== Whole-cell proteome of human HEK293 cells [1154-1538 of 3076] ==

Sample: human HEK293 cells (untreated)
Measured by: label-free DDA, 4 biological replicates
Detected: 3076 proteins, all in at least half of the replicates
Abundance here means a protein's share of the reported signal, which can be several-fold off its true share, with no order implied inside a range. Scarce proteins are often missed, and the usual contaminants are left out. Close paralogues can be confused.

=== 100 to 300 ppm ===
Angio-associated migratory cell protein (AAMP) [Q13685]; ATP-binding cassette sub-family F member 1 (ABCF1) [Q8NE71]; 3-ketoacyl-CoA thiolase, mitochondrial (ACAA2) [P42765]; Double-stranded RNA-specific adenosine deaminase (ADAR) [P55265]; Adenosine kinase (ADK) [P55263]; Protein ELYS (AHCTF1) [Q8WYP5]; Aflatoxin B1 aldehyde reductase member 2 (AKR7A2) [O43488]; AP-3 complex subunit beta-1 (AP3B1) [O00203]; AP-3 complex subunit delta-1 (AP3D1) [O14617]; ADP-ribosylation factor 5 (ARF5) [P84085]; ADP-ribosylation factor-like protein 1 (ARL1) [P40616]; ADP-ribosylation factor-like protein 3 (ARL3) [P36405]; Actin-related protein 2/3 complex subunit 5-like protein (ARPC5L) [Q9BPX5]; Ubiquitin-like-conjugating enzyme ATG3 (ATG3) [Q9NT62]; Apoptosis regulator BAX (BAX) [Q07812]; Chromobox protein homolog 5 (CBX5) [P45973]; Parafibromin (CDC73) [Q6P1J9]; ATP-dependent Clp protease proteolytic subunit, mitochondrial (CLPP) [Q16740]; Cytosolic non-specific dipeptidase (CNDP2) [Q96KP4]; Cytochrome c oxidase assembly factor 3 homolog, mitochondrial (COA3) [Q9Y2R0]; Cytochrome c oxidase assembly factor 6 homolog (COA6) [Q5JTJ3]; COP9 signalosome complex subunit 6 (COPS6) [Q7L5N1]; CREB-binding protein (CREBBP) [Q92793]; Cullin-1 (CUL1) [Q13616].
Cytochrome b5 (CYB5A) [P00167]; CYFIP-related Rac1 interactor B (CYRIB) [Q9NUQ9]; Drebrin-like protein (DBNL) [Q9UJU6]; Dynactin subunit 1 (DCTN1) [Q14203]; Protein DDI1 homolog 2 (DDI2) [Q5TDH0]; ATP-dependent RNA helicase DDX42 (DDX42) [Q86XP3]; Protein diaphanous homolog 1 (DIAPH1) [O60610]; Dihydrolipoyllysine-residue succinyltransferase component of 2-oxoglutarate dehydrogenase complex, mitochondrial (DLST) [P36957]; Dynein axonemal assembly factor 5 (DNAAF5) [Q86Y56]; Mitochondrial import inner membrane translocase subunit TIM14 (DNAJC19) [Q96DA6]; DnaJ homolog subfamily C member 9 (DNAJC9) [Q8WXX5]; Dolichol-phosphate mannosyltransferase subunit 1 (DPM1) [O60762]; Dipeptidyl peptidase 3 (DPP3) [Q9NY33]; Dual specificity protein phosphatase 3 (DUSP3) [P51452]; Dynein light chain 1, cytoplasmic (DYNLL1) [P63167]; Delta(3,5)-Delta(2,4)-dienoyl-CoA isomerase, mitochondrial (ECH1) [Q13011]; Enhancer of mRNA-decapping protein 4 (EDC4) [Q6P2E9]; EH domain-containing protein 1 (EHD1) [Q9H4M9]; Eukaryotic translation initiation factor 2A (EIF2A) [Q9BY44]; Translation initiation factor eIF2B subunit alpha (EIF2B1) [Q14232]; Translation initiation factor eIF2B subunit gamma (EIF2B3) [Q9NR50]; Very long chain fatty acid elongase 1 (ELOVL1) [Q9BW60]; ER membrane protein complex subunit 1 (EMC1) [Q8N766]; Enolase-phosphatase E1 (ENOPH1) [Q9UHY7].
Epoxide hydrolase 1 (EPHX1) [P07099]; ERO1-like protein alpha (ERO1A) [Q96HE7]; Exosome complex component RRP41 (EXOSC4) [Q9NPD3]; Exosome complex component RRP42 (EXOSC7) [Q15024]; Exosome complex component RRP45 (EXOSC9) [Q06265]; Fumarylacetoacetase (FAH) [P16930]; Protein FAM162A (FAM162A) [Q96A26]; Peptidyl-prolyl cis-trans isomerase FKBP8 (FKBP8) [Q14318]; Gamma-aminobutyric acid receptor-associated protein-like 2 (GABARAPL2) [P60520]; ATPase GET3 (GET3) [O43681]; Gamma-glutamylcyclotransferase (GGCT) [O75223]; Glutaredoxin-related protein 5, mitochondrial (GLRX5) [Q86SX6]; Golgi reassembly-stacking protein 2 (GORASP2) [Q9H8Y8]; Beta-adrenergic receptor kinase 1 (GRK2) [P25098]; Glutathione S-transferase Mu 3 (GSTM3) [P21266]; General transcription factor IIF subunit 1 (GTF2F1) [P35269]; Histone deacetylase 1 (HDAC1) [Q13547]; Haloacid dehalogenase-like hydrolase domain-containing 5 (HDHD5) [Q9BXW7]; Heme-binding protein 1 (HEBP1) [Q9NRV9]; Adenosine 5'-monophosphoramidase HINT2 (HINT2) [Q9BX68]; Heat shock 70 kDa protein 14 (HSPA14) [Q0VDF9]; Intraflagellar transport protein 25 homolog (IFT25) [Q9Y547]; Endoribonuclease LACTB2 (LACTB2) [Q53H82]; Lysosome-associated membrane glycoprotein 1 (LAMP1) [P11279].
Leucine--tRNA ligase, mitochondrial (LARS2) [Q15031]; Prelamin-A/C (LMNA) [P02545]; Lon protease homolog, mitochondrial (LONP1) [P36776]; Leucine-rich repeat-containing protein 40 (LRRC40) [Q9H9A6]; U6 snRNA-associated Sm-like protein LSm2 (LSM2) [Q9Y333]; U6 snRNA-associated Sm-like protein LSm4 (LSM4) [Q9Y4Z0]; NADP-dependent malic enzyme (ME1) [P48163]; NAD-dependent malic enzyme, mitochondrial (ME2) [P23368]; LRP chaperone MESD (MESD) [Q14696]; ER membrane protein complex subunit 5 (MMGT1) [Q8N4V1]; MOB kinase activator 1A (MOB1A) [Q9H8S9]; Double-strand break repair protein MRE11 (MRE11) [P49959]; Large ribosomal subunit protein mL39 (MRPL39) [Q9NYK5]; Small ribosomal subunit protein mS27 (MRPS27) [Q92552]; RNA-binding protein Musashi homolog 1 (MSI1) [O43347]; Mitochondrial amidoxime-reducing component 1 (MTARC1) [Q5VT66]; Alpha-soluble NSF attachment protein (NAPA) [P54920]; Condensin complex subunit 1 (NCAPD2) [Q15021]; Condensin complex subunit 2 (NCAPH) [Q15003]; Acyl carrier protein, mitochondrial (NDUFAB1) [O14561]; NADH dehydrogenase [ubiquinone] iron-sulfur protein 2, mitochondrial (NDUFS2) [O75306]; Na(+)/H(+) exchange regulatory cofactor NHE-RF1 (NHERF1) [O14745]; Nuclear protein localization protein 4 homolog (NPLOC4) [Q8TAT6]; GTPase NRas (NRAS) [P01111].
Vesicle-fusing ATPase (NSF) [P46459]; 5'-nucleotidase domain-containing protein 1 (NT5DC1) [Q5TFE4]; N-terminal Xaa-Pro-Lys N-methyltransferase 1 (NTMT1) [Q9BV86]; Nuclear pore complex protein Nup133 (NUP133) [Q8WUM0]; Protein kinase C and casein kinase substrate in neurons protein 2 (PACSIN2) [Q9UNF0]; Serine/threonine-protein kinase PAK 2 (PAK2) [Q13177]; Poly(A) polymerase alpha (PAPOLA) [P51003]; Protein PBDC1 (PBDC1) [Q9BVG4]; 2',5'-phosphodiesterase 12 (PDE12) [Q6L8Q7]; Proline-, glutamic acid- and leucine-rich protein 1 (PELP1) [Q8IZL8]; Prefoldin subunit 6 (PFDN6) [O15212]; ATP-dependent 6-phosphofructokinase, liver type (PFKL) [P17858]; PHD finger-like domain-containing protein 5A (PHF5A) [Q7RTV0]; Mitochondrial-processing peptidase subunit beta (PMPCB) [O75439]; Nuclear inhibitor of protein phosphatase 1 (PPP1R8) [Q12972]; Serine/threonine-protein phosphatase 4 catalytic subunit (PPP4C) [P60510]; Serine/threonine-protein phosphatase 5 (PPP5C) [P53041]; PRA1 family protein 2 (PRAF2) [O60831]; DNA primase large subunit (PRIM2) [P49643]; U4/U6 small nuclear ribonucleoprotein Prp3 (PRPF3) [O43395]; Pre-mRNA-processing factor 40 homolog A (PRPF40A) [O75400]; Ribose-phosphate pyrophosphokinase 2 (PRPS2) [P11908]; Small ribosomal subunit protein mS39 (PTCD3) [Q96EY7]; Ras-related protein Rab-21 (RAB21) [Q9UL25].
DNA repair protein RAD50 (RAD50) [Q92878]; RNA-binding protein 12 (RBM12) [Q9NTZ6]; RNA-binding protein 4 (RBM4) [Q9BWF3]; Telomere-associated protein RIF1 (RIF1) [Q5UIP0]; Ribosomal oxygenase 2 (RIOX2) [Q8IUF8]; E3 ubiquitin-protein ligase RNF113A (RNF113A) [O15541]; Large ribosomal subunit protein eL42 (RPL36A/RPL36AL) [P83881]; Regulation of nuclear pre-mRNA domain-containing protein 1A (RPRD1A) [Q96P16]; U4/U6.U5 tri-snRNP-associated protein 1 (SART1) [O43290]; Secretory carrier-associated membrane protein 1 (SCAMP1) [O15126]; Secretory carrier-associated membrane protein 2 (SCAMP2) [O15127]; Protein SEC13 homolog (SEC13) [P55735]; Protein transport protein Sec31A (SEC31A) [O94979]; Endophilin-B1 (SH3GLB1) [Q9Y371]; Superkiller complex protein 2 (SKIC2) [Q15477]; Tricarboxylate transport protein, mitochondrial (SLC25A1) [P53007]; Structural maintenance of chromosomes protein 4 (SMC4) [Q9NTJ3]; Survival of motor neuron-related-splicing factor 30 (SMNDC1) [O75940]; Sorting nexin-3 (SNX3) [O60493]; Sorting nexin-5 (SNX5) [Q9Y5X3]; Spartin (SPART) [Q8N0X7]; Kinetochore protein Spc25 (SPC25) [Q9HBM1]; Signal peptidase complex subunit 3 (SPCS3) [P61009]; Signal recognition particle subunit SRP72 (SRP72) [O76094].
Signal recognition particle receptor subunit alpha (SRPRA) [P08240]; Serine/arginine repetitive matrix protein 2 (SRRM2) [Q9UQ35]; Serine/arginine-rich splicing factor 7 (SRSF7) [Q16629]; Serine/threonine-protein kinase 26 (STK26/STK25) [Q9P289]; Dolichyl-diphosphooligosaccharide--protein glycosyltransferase subunit STT3A (STT3A) [P46977]; E3 ubiquitin-protein ligase CHIP (STUB1) [Q9UNE7]; Succinate--CoA ligase [ADP/GDP-forming] subunit alpha, mitochondrial (SUCLG1) [P53597]; Transcription elongation factor SPT5 (SUPT5H) [O00267]; Tubulin-specific chaperone E (TBCE) [Q15813]; Transcription elongation regulator 1 (TCERG1) [O14776]; Very-long-chain enoyl-CoA reductase (TECR) [Q9NZ01]; THO complex subunit 3 (THOC3) [Q96J01]; Fructose-2,6-bisphosphatase TIGAR (TIGAR) [Q9NQ88]; TIP41-like protein (TIPRL) [O75663]; Pachytene checkpoint protein 2 homolog (TRIP13) [Q15645]; tRNA methyltransferase 10 homolog C (TRMT10C) [Q7L0Y3]; Elongation factor Ts, mitochondrial (TSFM) [P43897]; Translin-associated protein X (TSNAX) [Q99598]; Tetratricopeptide repeat protein 4 (TTC4) [O95801]; Tubulin alpha-1C chain (TUBA1C) [Q9BQE3]; Twinfilin-1 (TWF1) [Q12792]; Alpha-taxilin (TXLNA) [P40222]; Thioredoxin domain-containing protein 12 (TXNDC12) [O95881]; Ubiquitin-like modifier-activating enzyme 6 (UBA6) [A0AVT1].
(E3-independent) E2 ubiquitin-conjugating enzyme (UBE2O) [Q9C0C9]; Ubiquitin-conjugating enzyme E2 T (UBE2T) [Q9NPD8]; UTP--glucose-1-phosphate uridylyltransferase (UGP2) [Q16851]; Cytochrome b-c1 complex subunit 9 (UQCR10) [Q9UDW1]; Cytochrome b-c1 complex subunit 6, mitochondrial (UQCRH) [P07919]; Uroporphyrinogen decarboxylase (UROD) [P06132]; General vesicular transport factor p115 (USO1) [O60763]; Ubiquitin carboxyl-terminal hydrolase 10 (USP10) [Q14694]; Ubiquitin carboxyl-terminal hydrolase 7 (USP7) [Q93009]; Vesicle-associated membrane protein 3 (VAMP3) [Q15836]; Vesicle-associated membrane protein-associated protein B/C (VAPB) [O95292]; DBIRD complex subunit ZNF326 (ZNF326) [Q5BKZ1]; Zinc finger Ran-binding domain-containing protein 2 (ZRANB2) [O95218]; Zyxin (ZYX) [Q15942].

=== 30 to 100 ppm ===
Alpha- and gamma-adaptin-binding protein p34 (AAGAB) [Q6PD74]; ATP-binding cassette sub-family D member 3 (ABCD3) [P28288]; Palmitoyl-protein thioesterase ABHD10, mitochondrial (ABHD10) [Q9NUJ1]; Alpha-adducin (ADD1) [P35611]; Afadin (AFDN) [P55196]; Alkyldihydroxyacetonephosphate synthase, peroxisomal (AGPS) [O00116]; CD166 antigen (ALCAM) [Q13740]; Annexin A7 (ANXA7) [P20073]; MICOS complex subunit MIC26 (APOO) [Q9BUR5]; ADP-ribosylation factor GTPase-activating protein 2 (ARFGAP2) [Q8N6H7]; Actin-related protein 2/3 complex subunit 1B (ARPC1B) [O15143]; Cysteine protease ATG4B (ATG4B) [Q9Y4P1]; Plasma membrane calcium-transporting ATPase 1 (ATP2B1) [P20020]; V-type proton ATPase subunit B, brain isoform (ATP6V1B2) [P21281]; V-type proton ATPase subunit H (ATP6V1H) [Q9UI12]; Ataxin-2-like protein (ATXN2L) [Q8WWM7]; Dehydrogenase/reductase SDR family member 6 (BDH2) [Q9BUT1].
BH3-interacting domain death agonist (BID) [P55957]; Bystin (BYSL) [Q13895]; Carbonic anhydrase-related protein (CA8) [P35219]; Calcium-binding protein 39 (CAB39) [Q9Y376]; Caldesmon (CALD1) [Q05682]; Catalase (CAT) [P04040]; Coiled-coil domain-containing protein 43 (CCDC43) [Q96MW1]; PAT complex subunit CCDC47 (CCDC47) [Q96A33]; G2/mitotic-specific cyclin-B1 (CCNB1) [P14635]; Cell division cycle protein 23 homolog (CDC23) [Q9UJX2]; Cadherin-2 (CDH2) [P19022]; CDKN2AIP N-terminal-like protein (CDKN2AIPNL) [Q96HQ2]; Centrosomal protein 43 (CEP43) [O95684]; Clathrin light chain A (CLTA) [P09496]; Clustered mitochondria protein homolog (CLUH) [O75153]; Calponin-2 (CNN2) [Q99439]; COP9 signalosome complex subunit 2 (COPS2) [P61201].
COP9 signalosome complex subunit 8 (COPS8) [Q99627]; Coactosin-like protein (COTL1) [Q14019]; Cytochrome c oxidase subunit 7A2-like, mitochondrial (COX7A2L) [O14548]; Copine-1 (CPNE1) [Q99829]; Cleavage and polyadenylation specificity factor subunit 3 (CPSF3) [Q9UKF6]; Cysteine and glycine-rich protein 2 (CSRP2) [Q16527]; Cleavage stimulation factor subunit 3 (CSTF3) [Q12996]; Catenin beta-1 (CTNNB1) [P35222]; Beta-catenin-like protein 1 (CTNNBL1) [Q8WYA6]; Catenin delta-1 (CTNND1) [O60716]; Lanosterol 14-alpha demethylase (CYP51A1) [Q16850]; Dolichyl-diphosphooligosaccharide--protein glycosyltransferase subunit DAD1 (DAD1) [P61803]; Aspartate--tRNA ligase, mitochondrial (DARS2) [Q6PI48]; DCN1-like protein 5 (DCUN1D5) [Q9BTE7]; N(G),N(G)-dimethylarginine dimethylaminohydrolase 1 (DDAH1) [O94760]; Probable ATP-dependent RNA helicase DDX47 (DDX47) [Q9H0S4]; Delta(24)-sterol reductase (DHCR24) [Q15392].
7-dehydrocholesterol reductase (DHCR7) [Q9UBM7]; Deoxyhypusine synthase (DHPS) [P49366]; DnaJ homolog subfamily B member 11 (DNAJB11) [Q9UBS4]; DnaJ homolog subfamily C member 2 (DNAJC2) [Q99543]; Dihydropyrimidinase-related protein 2 (DPYSL2) [Q16555]; Developmentally-regulated GTP-binding protein 2 (DRG2) [P55039]; Desmoglein-2 (DSG2) [Q14126]; Ethylmalonyl-CoA decarboxylase (ECHDC1) [Q9NTX5]; Proteasome adapter and scaffold protein ECM29 (ECPAS) [Q5VYK3]; EF-hand domain-containing protein D2 (EFHD2) [Q96C19]; Ribosomal RNA small subunit methyltransferase NEP1 (EMG1) [Q92979]; Exosome complex component RRP46 (EXOSC5) [Q9NQT4]; Exosome complex component RRP43 (EXOSC8) [Q96B26]; FAS-associated factor 1 (FAF1) [Q9UNN5]; Protein FAM98B (FAM98B) [Q52LJ0]; Fermitin family homolog 2 (FERMT2) [Q96AC1]; Mitochondrial fission 1 protein (FIS1) [Q9Y3D6].
Alpha-ketoglutarate-dependent dioxygenase FTO (FTO) [Q9C0B1]; Far upstream element-binding protein 3 (FUBP3) [Q96I24]; GTPase-activating protein and VPS9 domain-containing protein 1 (GAPVD1) [Q14C86]; Gem-associated protein 5 (GEMIN5) [Q8TEQ6]; Glutamine--fructose-6-phosphate aminotransferase [isomerizing] 1 (GFPT1) [Q06210]; Glomulin (GLMN) [Q92990]; Glutaminase kidney isoform, mitochondrial (GLS) [O94925]; Glutamine synthetase (GLUL) [P15104]; Glutathione synthetase (GSS) [P48637]; Glycogenin-1 (GYG1) [P46976]; HEAT repeat-containing protein 3 (HEATR3) [Q7Z4Q2]; Beta-hexosaminidase subunit beta (HEXB) [P07686]; Protein HGH1 homolog (HGH1) [Q9BTY7]; 3-hydroxyisobutyryl-CoA hydrolase, mitochondrial (HIBCH) [Q6NVY1]; HLA class I histocompatibility antigen, C alpha chain (HLA-C) [P10321]; Heme oxygenase 2 (HMOX2) [P30519]; Hydroxysteroid dehydrogenase-like protein 2 (HSDL2) [Q6YN16].
Heat shock protein beta-1 (HSPB1) [P04792]; Protein Red (IK) [Q13123]; Inositol monophosphatase 1 (IMPA1) [P29218]; Importin-11 (IPO11) [Q9UI26]; Interferon regulatory factor 2-binding protein 2 (IRF2BP2) [Q7Z5L9]; Isochorismatase domain-containing protein 2 (ISOC2) [Q96AB3]; KIF-binding protein (KIFBP) [Q96EK5]; Ragulator complex protein LAMTOR4 (LAMTOR4) [Q0VGL1]; La-related protein 4 (LARP4) [Q71RC2]; LIM and SH3 domain protein 1 (LASP1) [Q14847]; Protein lin-7 homolog C (LIN7C) [Q9NUP9]; Protein LTV1 homolog (LTV1) [Q96GA3]; Cell growth-regulating nucleolar protein (LYAR) [Q9NX58]; Acyl-protein thioesterase 1 (LYPLA1) [O75608]; Melanoma-associated antigen D2 (MAGED2) [Q9UNF1]; Dual specificity mitogen-activated protein kinase kinase 1 (MAP2K1) [Q02750]; Mini-chromosome maintenance complex-binding protein (MCMBP) [Q9BTE3].
Malectin (MLEC) [Q14165]; Mannose-6-phosphate isomerase (MPI) [P34949]; Methylthioribose-1-phosphate isomerase (MRI1) [Q9BV20]; Large ribosomal subunit protein uL11m (MRPL11) [Q9Y3B7]; Large ribosomal subunit protein mL49 (MRPL49) [Q13405]; Small ribosomal subunit protein uS17m (MRPS17) [Q9Y2R5]; Small ribosomal subunit protein mS22 (MRPS22) [P82650]; Small ribosomal subunit protein mS23 (MRPS23) [Q9Y3D9]; Diphosphomevalonate decarboxylase (MVD) [P53602]; c-Myc-binding protein (MYCBP) [Q99417]; Myosin-10 (MYH10) [P35580]; Nuclear cap-binding protein subunit 1 (NCBP1) [Q09161]; Protein NDRG1 (NDRG1) [Q92597]; NADH dehydrogenase [ubiquinone] 1 alpha subcomplex subunit 13 (NDUFA13) [Q9P0J0]; NADH dehydrogenase [ubiquinone] 1 alpha subcomplex subunit 8 (NDUFA8) [P51970]; NADH dehydrogenase [ubiquinone] iron-sulfur protein 6, mitochondrial (NDUFS6) [O75380]; NADH dehydrogenase [ubiquinone] flavoprotein 2, mitochondrial (NDUFV2) [P19404].
Neurofilament medium polypeptide (NEFM) [P07197]; Neudesin (NENF) [Q9UMX5]; Nucleolar protein 14 (NOP14) [P78316]; Neuroplastin (NPTN) [Q9Y639]; Nucleobindin-2 (NUCB2) [P80303]; U8 snoRNA-decapping enzyme (NUDT16) [Q96DE0]; Nuclear pore membrane glycoprotein 210 (NUP210) [Q8TEM1]; Nuclear pore complex protein Nup98-Nup96 (NUP98) [P52948]; UDP-N-acetylglucosamine--peptide N-acetylglucosaminyltransferase 110 kDa subunit (OGT) [O15294]; Oxysterol-binding protein 1 (OSBP) [P22059]; Polyadenylate-binding protein 4 (PABPC4) [Q13310]; Polyadenylate-binding protein-interacting protein 2 (PAIP2) [Q9BPZ3]; Programmed cell death protein 2-like (PDCD2L) [Q9BRP1]; Programmed cell death protein 6 (PDCD6) [O75340]; Pescadillo homolog (PES1) [O00541]; Glycerol-3-phosphate phosphatase (PGP) [A6NDG6]; PHD finger protein 6 (PHF6) [Q8IWS0].
Pirin (PIR) [O00625]; Presequence protease, mitochondrial (PITRM1) [Q5JRX3]; Plastin-1 (PLS1) [Q14651]; Mitochondrial-processing peptidase subunit alpha (PMPCA) [Q10713]; Polymerase delta-interacting protein 2 (POLDIP2) [Q9Y2S7]; Polyglutamine-binding protein 1 (PQBP1) [O60828]; DNA primase small subunit (PRIM1) [P49642]; cAMP-dependent protein kinase type I-alpha regulatory subunit (PRKAR1A) [P10644]; U4/U6 small nuclear ribonucleoprotein Prp4 (PRPF4) [O43172]; Pre-mRNA-processing factor 6 (PRPF6) [O94906]; Protein PRRC2C (PRRC2C) [Q9Y520]; Proteasome assembly chaperone 2 (PSMG2) [Q969U7]; Dihydropteridine reductase (QDPR) [P09417]; Queuine tRNA-ribosyltransferase catalytic subunit 1 (QTRT1) [Q9BXR0]; Ras-related protein Rab-18 (RAB18) [Q9NP72]; Ras-related protein Rab-1A (RAB1A) [P62820]; Ras-related protein Rab-35 (RAB35) [Q15286].
Ras-related protein Rab-5B (RAB5B) [P61020]; mRNA export factor RAE1 (RAE1) [P78406]; Ras-related protein Ral-A (RALA) [P11233]; E3 SUMO-protein ligase RanBP2 (RANBP2) [P49792]; RNA-binding protein 25 (RBM25) [P49756]; Retinol dehydrogenase 11 (RDH11) [Q8TC12]; Oligoribonuclease, mitochondrial (REXO2) [Q9Y3B8]; Replication factor C subunit 2 (RFC2) [P35250]; E3 ubiquitin-protein ligase RING2 (RNF2) [Q99496]; Regulation of nuclear pre-mRNA domain-containing protein 1B (RPRD1B) [Q9NQG5]; Ribosome-binding protein 1 (RRBP1) [Q9P2E9]; RRP12-like protein (RRP12) [Q5JTH9]; RWD domain-containing protein 1 (RWDD1) [Q9H446]; Phosphatidylinositol-3-phosphatase SAC1 (SACM1L) [Q9NTJ5]; Sorting and assembly machinery component 50 homolog (SAMM50) [Q9Y512]; Short coiled-coil protein (SCOC) [Q9UIL1]; Stromal cell-derived factor 2-like protein 1 (SDF2L1) [Q9HCN8].
Selenide, water dikinase 1 (SEPHS1) [P49903]; Septin-6 (SEPTIN6) [Q14141]; Mitochondrial adenyl nucleotide antiporter SLC25A24 (SLC25A24) [Q6NUK1]; Stromal membrane-associated protein 1 (SMAP1) [Q8IYB5]; SWI/SNF-related matrix-associated actin-dependent regulator of chromatin subfamily A member 5 (SMARCA5) [O60264]; SWI/SNF-related matrix-associated actin-dependent regulator of chromatin subfamily E member 1 (SMARCE1) [Q969G3]; Spermine synthase (SMS) [P52788]; U1 small nuclear ribonucleoprotein A (SNRPA) [P09012]; Sperm-associated antigen 7 (SPAG7) [O75391]; Kinetochore protein Spc24 (SPC24) [Q8NBT2]; Sepiapterin reductase (SPR) [P35270]; Serine/arginine-rich splicing factor 5 (SRSF5) [Q13243]; Serine/arginine-rich splicing factor 9 (SRSF9) [Q13242]; FACT complex subunit SSRP1 (SSRP1) [Q08945]; STING ER exit protein (STEEP1) [Q9H5V9]; Syntaxin-12 (STX12) [Q86Y82]; Thimet oligopeptidase (THOP1) [P52888].
THUMP domain-containing protein 1 (THUMPD1) [Q9NXG2]; Mitochondrial import inner membrane translocase subunit Tim23B (TIMM23B/TIMM23) [Q5SRD1]; Mitochondrial import inner membrane translocase subunit Tim8 A (TIMM8A) [O60220]; Mitochondrial import inner membrane translocase subunit Tim9 (TIMM9) [Q9Y5J7]; Transmembrane 9 superfamily member 4 (TM9SF4) [Q92544]; DNA topoisomerase 2-alpha (TOP2A) [P11388]; Tetratricopeptide repeat protein 1 (TTC1) [Q99614]; Thioredoxin reductase 1, cytoplasmic (TXNRD1) [Q16881]; Ubiquitin-conjugating enzyme E2 A (UBE2A) [P49459]; Ubiquitin recognition factor in ER-associated degradation protein 1 (UFD1) [Q92890]; UDP-glucose 6-dehydrogenase (UGDH) [O60701]; Vesicle-associated membrane protein 7 (VAMP7) [P51809]; Vacuolar protein sorting-associated protein 29 (VPS29) [Q9UBQ0]; Serine/threonine-protein kinase VRK1 (VRK1) [Q99986]; WD repeat-containing protein 36 (WDR36) [Q8NI36]; Protein ZNRD2 (ZNRD2) [O60232].